## Protein content of untreated mouse bone marrow-derived macrophages (rows 1–234 of 2808)

Bone marrow cells from male C57BL/6 mice were grown for a week with the growth factor CSF1 (M-CSF), which drives them to become macrophages. These cells were left untreated and serve as the resting baseline for a study comparing the glucocorticoid dexamethasone with Compound A, a selective glucocorticoid receptor modulator.

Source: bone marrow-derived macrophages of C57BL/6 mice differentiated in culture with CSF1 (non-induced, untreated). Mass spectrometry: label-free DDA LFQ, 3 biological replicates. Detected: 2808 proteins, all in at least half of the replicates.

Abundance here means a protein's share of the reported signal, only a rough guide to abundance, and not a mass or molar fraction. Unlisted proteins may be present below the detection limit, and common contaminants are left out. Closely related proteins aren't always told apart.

rank	gene	accession	name	share (%)
1	Actg1	P63260	Actin, cytoplasmic 2	4.4
2	Pkm	P52480	Pyruvate kinase PKM	1.7
3	Vim	P20152	Vimentin	1.6
4	Gapdh	P16858	Glyceraldehyde-3-phosphate dehydrogenase	1.6
5	Eef1a1	P10126	Elongation factor 1-alpha 1	1.5
6	Lcp1	Q61233	Plastin-2	1.5
7	Tubb4b	P68372	Tubulin beta-4B chain	1
8	Flna	Q8BTM8	Filamin-A	1
9	Tln1	P26039	Talin-1	0.96
10	Eno1	P17182	Alpha-enolase	0.88
11	Aldoa	P05064	Fructose-bisphosphate aldolase A	0.87
12	Myh9	Q8VDD5	Myosin-9	0.85
13	Tuba1b	P05213	Tubulin alpha-1B chain	0.82
14	Cltc	Q68FD5	Clathrin heavy chain 1	0.77
15	Plec	Q9QXS1	Plectin	0.71
16	Hspa8	P63017	Heat shock cognate 71 kDa protein	0.71
17	Hspa5	P20029	Endoplasmic reticulum chaperone BiP	0.7
18	Hist1h2bp/H2bc12/H2bc3/…	Q8CGP2	Histone H2B type 1-P	0.68
19	Iqgap1	Q9JKF1	Ras GTPase-activating-like protein IQGAP1	0.66
20	Ppia	P17742	Peptidyl-prolyl cis-trans isomerase A	0.66
21	Eef2	P58252	Elongation factor 2	0.66
22	Hsp90ab1	P11499	Heat shock protein HSP 90-beta	0.63
23	H2ac20/Hist2h2aa1	Q64523	Histone H2A type 2-C	0.6
24	Atp5f1b	P56480	ATP synthase F(1) complex catalytic subunit beta, mitochondrial	0.59
25	Ctsd	P18242	Cathepsin D	0.58
26	Prdx1	P35700	Peroxiredoxin-1	0.58
27	Pgk1	P09411	Phosphoglycerate kinase 1	0.57
28	Pdia3	P27773	Protein disulfide-isomerase A3	0.57
29	H4c1	P62806	Histone H4	0.57
30	Cfl1	P18760	Cofilin-1	0.55
31	Anxa2	P07356	Annexin A2	0.54
32	Psap	Q61207	Prosaposin	0.54
33	S100a4	P07091	Protein S100-A4	0.52
34	Ctsb	P10605	Cathepsin B	0.52
35	Pfn1	P62962	Profilin-1	0.48
36	Calr	P14211	Calreticulin	0.47
37	Ldha	P06151	L-lactate dehydrogenase A chain	0.45
38	Cndp2	Q9D1A2	Cytosolic non-specific dipeptidase	0.43
39	Hsp90b1	P08113	Endoplasmin	0.43
40	Actbl2	Q8BFZ3	Beta-actin-like protein 2	0.42
41	Cap1	P40124	Adenylyl cyclase-associated protein 1	0.42
42	Pgd	Q9DCD0	6-phosphogluconate dehydrogenase, decarboxylating	0.41
43	Vcp	Q01853	Transitional endoplasmic reticulum ATPase	0.41
44	Ckb	Q04447	Creatine kinase B-type	0.4
45	Anxa1	P10107	Annexin A1	0.4
46	Tkt	P40142	Transketolase	0.39
47	Msn	P26041	Moesin	0.39
48	Actc1/Acta2/Actg2/…	P68033	Actin, alpha cardiac muscle 1	0.38
49	Gdi2	Q61598	Rab GDP dissociation inhibitor beta	0.38
50	Capg	P24452	Macrophage-capping protein	0.37
51	Lgals1	P16045	Galectin-1	0.37
52	Tubb5	P99024	Tubulin beta-5 chain	0.37
53	Aldh2	P47738	Aldehyde dehydrogenase, mitochondrial	0.37
54	Pgam1	Q9DBJ1	Phosphoglycerate mutase 1	0.36
55	Lgals3	P16110	Galectin-3	0.36
56	Ywhae	P62259	14-3-3 protein epsilon	0.35
57	Rnh1	Q91VI7	Ribonuclease inhibitor	0.33
58	Anxa5	P48036	Annexin A5	0.32
59	Tpi1	P17751	Triosephosphate isomerase	0.32
60	Actn4	P57780	Alpha-actinin-4	0.31
61	Anpep	P97449	Aminopeptidase N	0.31
62	Tagln2	Q9WVA4	Transgelin-2	0.3
63	Dync1h1	Q9JHU4	Cytoplasmic dynein 1 heavy chain 1	0.29
64	Lyz2	P08905	Lysozyme C-2	0.29
65	Rps27a/Uba52/Ubb/…	P62983	Ubiquitin-ribosomal protein eS31 fusion protein	0.28
66	Atp5f1a	Q03265	ATP synthase F(1) complex subunit alpha, mitochondrial	0.28
67	H3-3a/H3-5	P84244	Histone H3.3	0.28
68	Gsn	P13020	Gelsolin	0.28
69	Actb	P60710	Actin, cytoplasmic 1	0.28
70	Gpi	P06745	Glucose-6-phosphate isomerase	0.27
71	H2az2/H2az1	Q3THW5	Histone H2A.V	0.27
72	Actr3	Q99JY9	Actin-related protein 3	0.26
73	Arhgdia	Q99PT1	Rho GDP-dissociation inhibitor 1	0.25
74	Calm3/Calm2/Calm1	P0DP28	Calmodulin-3	0.24
75	Esd	Q9R0P3	S-formylglutathione hydrolase	0.24
76	Esyt1	Q3U7R1	Extended synaptotagmin-1	0.23
77	Lrp1	Q91ZX7	Prolow-density lipoprotein receptor-related protein 1	0.23
78	P4hb	P09103	Protein disulfide-isomerase	0.23
79	Ywhaz	P63101	14-3-3 protein zeta/delta	0.22
80	Clic1	Q9Z1Q5	Chloride intracellular channel protein 1	0.22
81	Hnrnpa2b1	O88569	Heterogeneous nuclear ribonucleoproteins A2/B1	0.22
82	Eif4a1	P60843	Eukaryotic initiation factor 4A-I	0.21
83	Lmna	P48678	Prelamin-A/C	0.21
84	Mdh2	P08249	Malate dehydrogenase, mitochondrial	0.21
85	Mif	P34884	Macrophage migration inhibitory factor	0.21
86	Hnrnpu	Q8VEK3	Heterogeneous nuclear ribonucleoprotein U	0.2
87	Itgam	P05555	Integrin alpha-M	0.2
88	Gpnmb	Q99P91	Transmembrane glycoprotein NMB	0.2
89	Wdr1	O88342	WD repeat-containing protein 1	0.2
90	Dpysl2	O08553	Dihydropyrimidinase-related protein 2	0.19
91	Hnrnpk	P61979	Heterogeneous nuclear ribonucleoprotein K	0.19
92	Pdia6	Q922R8	Protein disulfide-isomerase A6	0.19
93	Atp6v1a	P50516	V-type proton ATPase catalytic subunit A	0.19
94	Mrc1	Q61830	Macrophage mannose receptor 1	0.19
95	Hnrnpa3	Q8BG05	Heterogeneous nuclear ribonucleoprotein A3	0.19
96	Arhgdib	Q61599	Rho GDP-dissociation inhibitor 2	0.18
97	Rpsa	P14206	Small ribosomal subunit protein uS2	0.18
98	Coro1a	O89053	Coronin-1A	0.18
99	Myl6	Q60605	Myosin light polypeptide 6	0.17
100	Rtn4	Q99P72	Reticulon-4	0.17
101	Canx	P35564	Calnexin	0.17
102	Rack1	P68040	Small ribosomal subunit protein RACK1	0.16
103	Rplp1	P47955	Large ribosomal subunit protein P1	0.16
104	Hspd1	P63038	60 kDa heat shock protein, mitochondrial	0.16
105	Gnai2	P08752	Guanine nucleotide-binding protein G(i) subunit alpha-2	0.16
106	Rps7	P62082	Small ribosomal subunit protein eS7	0.16
107	Vat1	Q62465	Synaptic vesicle membrane protein VAT-1 homolog	0.15
108	Uba1	Q02053	Ubiquitin-like modifier-activating enzyme 1	0.15
109	Hsp90aa1	P07901	Heat shock protein HSP 90-alpha	0.15
110	Itgb2	P11835	Integrin beta-2	0.15
111	Ncl	P09405	Nucleolin	0.15
112	Rplp0	P14869	Large ribosomal subunit protein uL10	0.15
113	Actr2	P61161	Actin-related protein 2	0.15
114	Ptbp1	P17225	Polypyrimidine tract-binding protein 1	0.15
115	Mpeg1	A1L314	Macrophage-expressed gene 1 protein	0.15
116	Rpn1	Q91YQ5	Dolichyl-diphosphooligosaccharide--protein glycosyltransferase subunit 1	0.15
117	Grn	P28798	Progranulin	0.15
118	Atp6v1b2	P62814	V-type proton ATPase subunit B, brain isoform	0.15
119	Pnp	P23492	Purine nucleoside phosphorylase	0.14
120	Rpn2	Q9DBG6	Dolichyl-diphosphooligosaccharide--protein glycosyltransferase subunit 2	0.14
121	Arpc2	Q9CVB6	Actin-related protein 2/3 complex subunit 2	0.14
122	Kpnb1	P70168	Importin subunit beta-1	0.14
123	Rplp2	P99027	Large ribosomal subunit protein P2	0.14
124	Ywhah	P68510	14-3-3 protein eta	0.14
125	Slc25a5	P51881	ADP/ATP translocase 2	0.14
126	Npm1	Q61937	Nucleophosmin	0.14
127	G6pdx	Q00612	Glucose-6-phosphate 1-dehydrogenase X	0.14
128	Rps3	P62908	Small ribosomal subunit protein uS3	0.14
129	Cct2	P80314	T-complex protein 1 subunit beta	0.13
130	Pcna	P17918	Proliferating cell nuclear antigen	0.13
131	Por	P37040	NADPH--cytochrome P450 reductase	0.13
132	Ipo5	Q8BKC5	Importin-5	0.13
133	Cct5	P80316	T-complex protein 1 subunit epsilon	0.13
134	Gnb2	P62880	Guanine nucleotide-binding protein G(I)/G(S)/G(T) subunit beta-2	0.13
135	Arpc1b	Q9WV32	Actin-related protein 2/3 complex subunit 1B	0.13
136	Cotl1	Q9CQI6	Coactosin-like protein	0.13
137	Dab2	P98078	Disabled homolog 2	0.13
138	Pabpc1	P29341	Polyadenylate-binding protein 1	0.13
139	Eef1g	Q9D8N0	Elongation factor 1-gamma	0.13
140	Pcbp1	P60335	Poly(rC)-binding protein 1	0.13
141	Rpl3	P27659	Large ribosomal subunit protein uL3	0.12
142	Serpinb6	Q60854	Serpin B6	0.12
143	Hspa9	P38647	Stress-70 protein, mitochondrial	0.12
144	Vwa5a	Q99KC8	von Willebrand factor A domain-containing protein 5A	0.12
145	Capzb	P47757	F-actin-capping protein subunit beta	0.12
146	Uap1l1	Q3TW96	UDP-N-acetylhexosamine pyrophosphorylase-like protein 1	0.12
147	Anxa4	P97429	Annexin A4	0.12
148	Hnrnpf	Q9Z2X1	Heterogeneous nuclear ribonucleoprotein F	0.12
149	Aco2	Q99KI0	Aconitate hydratase, mitochondrial	0.12
150	Prdx4	O08807	Peroxiredoxin-4	0.12
151	Rab7a	P51150	Ras-related protein Rab-7a	0.12
152	Capza2	P47754	F-actin-capping protein subunit alpha-2	0.12
153	Glud1	P26443	Glutamate dehydrogenase 1, mitochondrial	0.12
154	Snx1	Q9WV80	Sorting nexin-1	0.12
155	Eif5a	P63242	Eukaryotic translation initiation factor 5A-1	0.12
156	Hk3	Q3TRM8	Hexokinase-3	0.12
157	Cct3	P80318	T-complex protein 1 subunit gamma	0.12
158	Rnf213	E9Q555	E3 ubiquitin-protein ligase RNF213	0.12
159	Ppp2r1a	Q76MZ3	Serine/threonine-protein phosphatase 2A 65 kDa regulatory subunit A alpha isoform	0.11
160	Fasn	P19096	Fatty acid synthase	0.11
161	H1-2	P15864	Histone H1.2	0.11
162	Lipa	Q9Z0M5	Lysosomal acid lipase/cholesteryl ester hydrolase	0.11
163	Arf1	P84078	ADP-ribosylation factor 1	0.11
164	Cat	P24270	Catalase	0.11
165	Lgals3bp	Q07797	Galectin-3-binding protein	0.11
166	Akr1a1	Q9JII6	Aldo-keto reductase family 1 member A1	0.11
167	Cs	Q9CZU6	Citrate synthase, mitochondrial	0.11
168	Vps35	Q9EQH3	Vacuolar protein sorting-associated protein 35	0.11
169	Txn	P10639	Thioredoxin	0.11
170	Uggt1	Q6P5E4	UDP-glucose:glycoprotein glucosyltransferase 1	0.1
171	Ddx5	Q61656	Probable ATP-dependent RNA helicase DDX5	0.1
172	Rps4x	P62702	Small ribosomal subunit protein eS4	0.1
173	Tcp1	P11983	T-complex protein 1 subunit alpha	0.1
174	Ptpn6	P29351	Tyrosine-protein phosphatase non-receptor type 6	0.1
175	Arpc4	P59999	Actin-related protein 2/3 complex subunit 4	0.1
176	Ctss	O70370	Cathepsin S	0.1
177	Snd1	Q78PY7	Staphylococcal nuclease domain-containing protein 1	0.1
178	Stom	P54116	Stomatin	0.1
179	Atp1a1	Q8VDN2	Sodium/potassium-transporting ATPase subunit alpha-1	0.1
180	Npc2	Q9Z0J0	NPC intracellular cholesterol transporter 2	0.099
181	Capn2	O08529	Calpain-2 catalytic subunit	0.098
182	Got2	P05202	Aspartate aminotransferase, mitochondrial	0.096
183	Rhoa	Q9QUI0	Transforming protein RhoA	0.096
184	Fermt3	Q8K1B8	Fermitin family homolog 3	0.096
185	Hadha	Q8BMS1	Trifunctional enzyme subunit alpha, mitochondrial	0.095
186	Ywhag	P61982	14-3-3 protein gamma	0.094
187	Stab1	Q8R4Y4	Stabilin-1	0.094
188	Eef1d	P57776	Elongation factor 1-delta	0.094
189	Cyb5r3	Q9DCN2	NADH-cytochrome b5 reductase 3	0.094
190	Tpt1	P63028	Translationally-controlled tumor protein	0.094
191	Hyou1	Q9JKR6	Hypoxia up-regulated protein 1	0.093
192	S100a6	P14069	Protein S100-A6	0.093
193	Cct4	P80315	T-complex protein 1 subunit delta	0.093
194	Ganab	Q8BHN3	Neutral alpha-glucosidase AB	0.092
195	Cse1l	Q9ERK4	Exportin-2	0.091
196	Ppp1ca	P62137	Serine/threonine-protein phosphatase PP1-alpha catalytic subunit	0.091
197	Rap1b	Q99JI6	Ras-related protein Rap-1b	0.091
198	Tpm3	P21107	Tropomyosin alpha-3 chain	0.09
199	Ptprc	P06800	Receptor-type tyrosine-protein phosphatase C	0.089
200	Hmox1	P14901	Heme oxygenase 1	0.088
201	Sh3bgrl3	Q91VW3	SH3 domain-binding glutamic acid-rich-like protein 3	0.088
202	Ddx3x/D1Pas1	Q62167	ATP-dependent RNA helicase DDX3X	0.088
203	Snx2	Q9CWK8	Sorting nexin-2	0.088
204	Set	Q9EQU5	Protein SET	0.087
205	Akr1b1	P45376	Aldo-keto reductase family 1 member B1	0.087
206	Mtco2	P00405	Cytochrome c oxidase subunit 2	0.087
207	Rpl10/Rpl10l	Q6ZWV3	Large ribosomal subunit protein uL16	0.087
208	Cstb	Q62426	Cystatin-B	0.086
209	Hspa4	Q61316	Heat shock 70 kDa protein 4	0.085
210	Ehd1	Q9WVK4	EH domain-containing protein 1	0.084
211	Mvp	Q9EQK5	Major vault protein	0.084
212	Cct6a	P80317	T-complex protein 1 subunit zeta	0.084
213	Fabp5	Q05816	Fatty acid-binding protein 5	0.084
214	Ap2b1	Q9DBG3	AP-2 complex subunit beta	0.084
215	Rps3a	P97351	Small ribosomal subunit protein eS1	0.084
216	Hnrnpm	Q9D0E1	Heterogeneous nuclear ribonucleoprotein M	0.083
217	Myl12b	Q3THE2	Myosin regulatory light chain 12B	0.083
218	Rbm3	O89086	RNA-binding protein 3	0.083
219	Sfpq	Q8VIJ6	Splicing factor, proline- and glutamine-rich	0.083
220	Taldo1	Q93092	Transaldolase	0.083
221	Rpl4	Q9D8E6	Large ribosomal subunit protein uL4	0.082
222	Dock2	Q8C3J5	Dedicator of cytokinesis protein 2	0.082
223	Hnrnpl	Q8R081	Heterogeneous nuclear ribonucleoprotein L	0.082
224	Snx5	Q9D8U8	Sorting nexin-5	0.081
225	Rpl12	P35979	Large ribosomal subunit protein uL11	0.08
226	Vdac2	Q60930	Non-selective voltage-gated ion channel VDAC2	0.08
227	Nme1	P15532	Nucleoside diphosphate kinase A	0.08
228	Osbpl8	B9EJ86	Oxysterol-binding protein-related protein 8	0.08
229	Tpm4	Q6IRU2	Tropomyosin alpha-4 chain	0.08
230	Lamp1	P11438	Lysosome-associated membrane glycoprotein 1	0.079
231	Rps8	P62242	Small ribosomal subunit protein eS8	0.079
232	Nap1l1	P28656	Nucleosome assembly protein 1-like 1	0.079
233	Efhd2	Q9D8Y0	EF-hand domain-containing protein D2	0.078
234	Copa	Q8CIE6	Coatomer subunit alpha	0.078

The most abundant proteins are cytoskeletal ones such as actin, vimentin, plastin-2, filamin-A, talin-1 and myosin-9, together with glycolytic enzymes. The lysosomal proteases cathepsins B and D and the lysosomal lipid-binding protein prosaposin also rank high, as expected for phagocytic cells.